Get3 – ATPase GET3, Mus musculus [O54984] (entries 1 to 207 of 415)

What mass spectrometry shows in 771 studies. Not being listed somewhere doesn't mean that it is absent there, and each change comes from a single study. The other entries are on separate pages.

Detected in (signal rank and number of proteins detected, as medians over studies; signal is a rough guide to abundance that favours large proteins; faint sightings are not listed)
- late 2-cell embryo | rank 220 of 5200 (2 studies, 140 to 290)
- late 1-cell embryo | rank 220 of 5200 (2 studies, 160 to 290)
- germinal vesicle oocytes | rank 220 of 3800 (2 studies, 130 to 310)
- pluripotent stem cells | rank 300 of 7000 (1 study)
- mini-oocytes | rank 330 of 6000 (1 study)
- MII oocytes | rank 270 of 3800 (4 studies, 180 to 370)
- oocytes and preimplantation embryos | rank 230 of 2600 (1 study)
- midbrain | rank 420 of 5100 (1 study)
- hippocampal neurons | rank 510 of 7300 (2 studies, 410 to 610)
- retinal progenitor cells | rank 430 of 4700 (1 study)
- full-grown oocytes | rank 370 of 3200 (2 studies, 330 to 400)
- BV-2 cells | rank 540 of 6000 (5 studies, 300 to 1100)
- inhibitory forebrain neurons | rank 440 of 3800 (1 study)
- GT1-7 cells | rank 440 of 3700 (1 study)
- oocytes | rank 330 of 2000 (9 studies, middle half 310 to 370)
- MutuDC cells | rank 600 of 6400 (1 study)
- cortical cultures (Mus musculus with Human alphaherpesvirus 1) | rank 480 of 4100 (1 study)
- 2-cell embryo | rank 330 of 1800 (2 studies, 300 to 360)
- granulosa cells | rank 440 of 3200 (1 study)
- morula | rank 380 of 2400 (4 studies, 270 to 520)
- nucleus pulposus | rank 520 of 4300 (1 study)
- C2C12 cells | rank 620 of 6100 (2 studies, 380 to 860)
- spinal cord stem cell cultures | rank 580 of 4900 (1 study)
- metaphase II oocytes | rank 340 of 1600 (1 study)
- cancer-associated fibroblasts | rank 640 of 5500 (1 study)
- gonadal white adipocytes | rank 760 of 7600 (1 study)
- mIMCD-3 cells | rank 620 of 5100 (2 studies, 440 to 810)
- embryonic stem cells | rank 620 of 4900 (26 studies, middle half 520 to 760)
- 4-cell embryo | rank 370 of 1700 (4 studies, 260 to 530)
- lung adenocarcinoma cells | rank 660 of 5500 (1 study)
- 8-cell embryo | rank 390 of 1900 (4 studies, 290 to 590)
- astrocytes | rank 740 of 6800 (2 studies, 530 to 950)
- 1-cell embryo | rank 400 of 2000 (2 studies, 330 to 470)
- neuroblastoma tumor | rank 810 of 8200 (2 studies, 660 to 960)
- IMG microglial cells | rank 790 of 7700 (2 studies, 700 to 890)
- neural progenitor cells | rank 620 of 4600 (2 studies, 530 to 710)
- Hoxb8-derived macrophages | rank 660 of 5100 (2 studies, 430 to 890)
- cultured microglia | rank 790 of 7000 (1 study)
- forebrain excitatory neurons | rank 680 of 4700 (1 study)
- visceral adipose tissue | rank 790 of 6300 (2 studies, 550 to 1000)
- pancreatic cancer cells | rank 840 of 7100 (1 study)
- cortical cultures | rank 650 of 4200 (1 study)
- gastruloids | rank 720 of 5000 (1 study)
- round spermatids | rank 800 of 6100 (2 studies, 670 to 920)
- blood myeloid cells | rank 790 of 6000 (1 study)
- pancreatic islets | rank 770 of 5700 (6 studies, 440 to 1300)
- embryo | rank 760 of 5400 (2 studies, 540 to 970)
- thymus | rank 910 of 7800 (3 studies, 890 to 1200)
- cerebral microvessels | rank 490 of 2300 (1 study)
- subcutaneous adipose tissue | rank 810 of 6200 (2 studies, 540 to 1100)
- Neuro-2a cells | rank 750 of 5200 (4 studies, 350 to 1300)
- RAW264.7 cells | rank 730 of 4900 (5 studies, 580 to 1100)
- preosteoclasts | rank 780 of 5600 (1 study)
- primary neurons | rank 1000 of 9200 (1 study)
- macrophages | rank 790 of 5500 (2 studies, 580 to 1000)
- cortical neurons | rank 780 of 5100 (8 studies, middle half 620 to 960)
- blastocyst | rank 710 of 4200 (5 studies, 380 to 740)
- spinal cord macrophages | rank 1000 of 8400 (1 study)
- bEnd.3 cells | rank 810 of 5300 (2 studies, 690 to 920)
- embryonic cerebral cortex | rank 880 of 6200 (2 studies, 660 to 1100)
- type II pneumocytes | rank 450 of 1600 (1 study)
- C2C12 myotubes | rank 690 of 3700 (4 studies, 460 to 1100)
- pancreas | rank 980 of 7400 (2 studies, 850 to 1100)
- gonadal adipose tissue | rank 910 of 6400 (1 study)
- neural retina | rank 910 of 6200 (2 studies, 720 to 1100)
- BMA3.1A7 cells | rank 860 of 5500 (1 study)
- mixed forebrain culture | rank 670 of 3300 (1 study)
- MIN6 cells | rank 890 of 5600 (2 studies, 730 to 1000)
- cerebellum | rank 890 of 5500 (9 studies, middle half 700 to 1100)
- neural stem cells | rank 770 of 4000 (3 studies, 600 to 1600)
- J774A.1 cells | rank 940 of 5900 (1 study)
- Y1 cells | rank 730 of 3400 (1 study)
- immortalized macrophages | rank 890 of 4900 (1 study)
- LM3 cells | rank 960 of 5800 (1 study)
- spermatogonia | rank 990 of 5900 (2 studies, 940 to 1000)
- spleen | rank 1100 of 7000 (10 studies, middle half 1100 to 1300)
- spermatocytes | rank 1100 of 7000 (1 study)
- CLU177 cells | rank 840 of 4100 (1 study)
- spinal cord neural stem cells | rank 960 of 5400 (1 study)
- cardiac outflow tract | rank 1000 of 6200 (1 study)
- lens fiber cells | rank 630 of 2300 (1 study)
- corpus callosum | rank 940 of 5100 (2 studies, 870 to 1000)
- kidney glomerulus | rank 1200 of 8800 (1 study)
- brainstem | rank 950 of 5000 (2 studies, 840 to 1100)
- 3T3-L1 adipocytes | rank 740 of 3000 (1 study)
- brown adipose tissue | rank 930 of 4600 (9 studies, middle half 710 to 1100)
- rectus femoris muscle | rank 710 of 2700 (1 study)
- microglia | rank 1000 of 5600 (10 studies, middle half 840 to 1200)
- frontal cortex | rank 900 of 4200 (3 studies, 770 to 1200)
- kidney tubules | rank 1100 of 6100 (2 studies, 1000 to 1200)
- immortalized bone marrow-derived macrophages | rank 960 of 4800 (4 studies, 620 to 2200)
- liver-recruited macrophages | rank 940 of 4600 (1 study)
- subcutaneous white adipose tissue | rank 1100 of 6100 (3 studies, 570 to 1200)
- small cell lung cancer cells | rank 1100 of 5700 (1 study)
- activated B cells | rank 1200 of 7800 (2 studies, 1200 to 1300)
- MEF cells | rank 1000 of 5100 (1 study)
- brain | rank 1000 of 5000 (44 studies, middle half 770 to 1300)
- muscle-tendon junction | rank 830 of 3400 (1 study)
- dentate gyrus | rank 880 of 3800 (2 studies, 620 to 1100)
- nucleus accumbens | rank 860 of 3600 (2 studies, 620 to 1100)
- somites | rank 1200 of 7500 (1 study)
- hippocampus | rank 910 of 4100 (45 studies, middle half 730 to 1200)
- alveolar macrophages | rank 910 of 4000 (1 study)
- aortic root | rank 720 of 2400 (1 study)
- bone marrow-derived macrophages | rank 860 of 3600 (13 studies, middle half 770 to 1200)
- activated splenocytes | rank 1000 of 5000 (1 study)
- iKras PDAC cells | rank 1000 of 5100 (1 study)
- E0771 cells | rank 1100 of 6000 (1 study)
- ovary | rank 1200 of 6900 (2 studies)
- neocortex | rank 1100 of 5100 (1 study)
- dorsal root ganglion | rank 1300 of 7900 (3 studies, 1300 to 1400)
- CGR8 cells | rank 1200 of 6000 (1 study)
- striatum | rank 1100 of 5400 (8 studies, middle half 940 to 1400)
- retina | rank 920 of 3800 (14 studies, middle half 720 to 1100)
- forearm bone | rank 1200 of 6400 (1 study)
- Ba/F3 cells | rank 1100 of 4900 (3 studies, 1000 to 1200)
- NCU10K cells | rank 910 of 3600 (1 study)
- head | rank 1200 of 5800 (1 study)
- Hepa 1-6 cells | rank 1400 of 7800 (1 study)
- cortico-hippocampal neurons | rank 950 of 3800 (1 study)
- lens | rank 860 of 3100 (2 studies, 720 to 990)
- pelvis | rank 1200 of 6100 (1 study)
- hepatoma cells | rank 1400 of 8600 (1 study)
- bone marrow | rank 1200 of 6200 (3 studies, 1000 to 1600)
- B16-F10 cells | rank 1300 of 7400 (1 study)
- hypothalamus | rank 980 of 3900 (9 studies, middle half 830 to 1100)
- cerebral cortex | rank 1000 of 4400 (16 studies, middle half 850 to 1200)
- embryo head | rank 1400 of 7400 (1 study)
- cortical thymic epithelial cells | rank 850 of 2900 (1 study)
- paw skin | rank 1300 of 6900 (2 studies)
- large intestine | rank 1300 of 7300 (1 study)
- testis | rank 1200 of 5900 (7 studies, 620 to 2900)
- tendon | rank 950 of 3600 (1 study)
- anterior presomitic mesoderm | rank 1400 of 7500 (1 study)
- glomeruli | rank 1600 of 9700 (1 study)
- pancreatic cancer organoids | rank 1100 of 5100 (1 study)
- peritoneal macrophages | rank 1300 of 6800 (1 study)
- lung fibroblasts | rank 1300 of 7100 (1 study)
- adipose tissue | rank 1300 of 6500 (1 study)
- femur | rank 1300 of 6200 (1 study)
- muscle stem cells | rank 1200 of 5900 (2 studies, 770 to 1700)
- calvaria | rank 1100 of 4600 (1 study)
- glomerulus | rank 1200 of 5100 (4 studies, 940 to 1500)
- stomach | rank 1400 of 7700 (3 studies, 1200 to 1800)
- C2C12 myoblasts | rank 670 of 1700 (1 study)
- right ventricle | rank 1100 of 4900 (3 studies, 730 to 1900)
- spinal cord | rank 930 of 3300 (5 studies, 690 to 1600)
- aorta | rank 1100 of 4400 (3 studies, 430 to 1300)
- mammary tumor cells | rank 860 of 2800 (2 studies)
- pericytes | rank 1200 of 5000 (1 study)
- soleus muscle | rank 1100 of 4500 (6 studies, 530 to 1400)
- NIH-3T3 cells | rank 1100 of 4600 (8 studies, middle half 1000 to 1300)
- lung tumor | rank 1200 of 5000 (2 studies, 970 to 1400)
- splenic red pulp macrophages | rank 1400 of 6400 (1 study)
- bone marrow neutrophils | rank 1000 of 3700 (4 studies, 630 to 2000)
- primary myoblasts | rank 1200 of 5000 (2 studies, 610 to 1800)
- thoracic aorta | rank 1500 of 7900 (1 study)
- cortex | rank 1100 of 4200 (3 studies, 250 to 1200)
- lacrimal gland | rank 660 of 1500 (1 study)
- distal colon | rank 1300 of 6000 (1 study)
- posterior presomitic mesoderm | rank 1500 of 7400 (1 study)
- kidney | rank 1200 of 5100 (25 studies, middle half 940 to 1500)
- embryonic fibroblasts | rank 1200 of 4800 (26 studies, middle half 930 to 1300)
- prefrontal cortex | rank 1300 of 5600 (4 studies, 940 to 1900)
- AML cells | rank 1300 of 5600 (1 study)
- fibroblasts | rank 1400 of 6400 (2 studies, 970 to 1800)
- left ventricle | rank 1200 of 4900 (4 studies, 760 to 2100)
- brain endothelial cells | rank 1200 of 4900 (4 studies, 500 to 1400)
- blood progenitor cells | rank 1600 of 8300 (1 study)
- hematopoietic progenitor cells | rank 1400 of 6600 (1 study)
- cecal submucosal edema | rank 800 of 2100 (1 study)
- podocytes | rank 1300 of 5500 (2 studies, 1200 to 1400)
- tenocytes | rank 1400 of 6200 (1 study)
- Pfa1 cells | rank 1100 of 4100 (1 study)
- proximal colon | rank 1400 of 5900 (1 study)
- bone marrow pro/pre-B cells | rank 1200 of 4200 (1 study)
- reprogrammed hepatocytes | rank 1100 of 3800 (1 study)
- epididymal white adipose tissue | rank 1300 of 4800 (5 studies, 930 to 1700)
- calvarial osteoblasts | rank 1300 of 4800 (1 study)
- forebrain | rank 1300 of 4700 (2 studies, 1100 to 1400)
- jejunum | rank 1400 of 5400 (3 studies, 1200 to 3800)
- ileum | rank 1400 of 6100 (1 study)
- CD8+ T cells | rank 1500 of 6500 (14 studies, middle half 1100 to 1800)
- bone marrow-derived macrophages (Mus musculus with Mycobacterium avium) | rank 870 of 2100 (1 study)
- lung | rank 1400 of 5800 (17 studies, middle half 1000 to 1600)
- quadriceps muscle | rank 1200 of 4200 (2 studies, 1100 to 1300)
- bone marrow inflammatory monocytes | rank 1500 of 6700 (1 study)
- B16 cells | rank 1400 of 5600 (1 study)
- Hoxb8-derived neutrophils | rank 1200 of 3900 (1 study)
- sciatic nerve | rank 1400 of 5500 (6 studies, 1200 to 2000)
- spleen T cells | rank 1100 of 3300 (1 study)
- cytotoxic T cells | rank 1600 of 6600 (5 studies, 1300 to 2000)
- olfactory bulb | rank 1200 of 3600 (3 studies, 510 to 2100)
- kidney (Mus musculus with Mouse kidney parvovirus) | rank 890 of 2100 (1 study)
- osteoclasts | rank 1100 of 3400 (1 study)
- cortical GFP-negative cells | rank 1200 of 3900 (2 studies, 230 to 2200)
- hippocampal CA pyramidal cell layer | rank 1200 of 3800 (1 study)
- rod photoreceptors | rank 650 of 1100 (1 study)
- reticulocytes | rank 890 of 2000 (1 study)
- activated T cells | rank 950 of 2300 (1 study)
- pancreatic epithelial cells | rank 1500 of 5400 (1 study)
- spleen B cells | rank 1500 of 5900 (2 studies, 1300 to 1800)
- cardiomyocytes | rank 1300 of 3900 (2 studies, 930 to 1600)
- cultured hippocampal neurons | rank 1300 of 4400 (1 study)
- suprachiasmatic nucleus | rank 790 of 1500 (1 study)
- mast cells | rank 1700 of 6600 (1 study)
- primary hepatocytes | rank 1400 of 4900 (2 studies, 1300 to 1600)